Title: Chaetomium thermophilum Translation initiation factor RLI1 (RLI1) [G0SEV9]

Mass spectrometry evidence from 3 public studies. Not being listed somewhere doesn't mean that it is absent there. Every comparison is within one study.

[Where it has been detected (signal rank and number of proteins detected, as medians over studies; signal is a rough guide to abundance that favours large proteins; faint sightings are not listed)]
• cultured cells; rank 620 of 5000 (1 study)
• mycelium; rank 560 of 3700 (1 study)

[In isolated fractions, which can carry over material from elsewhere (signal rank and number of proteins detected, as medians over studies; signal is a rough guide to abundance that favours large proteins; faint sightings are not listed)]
• cultured cells, high-molecular-weight SEC fractions; rank 190 of 3000 (1 study)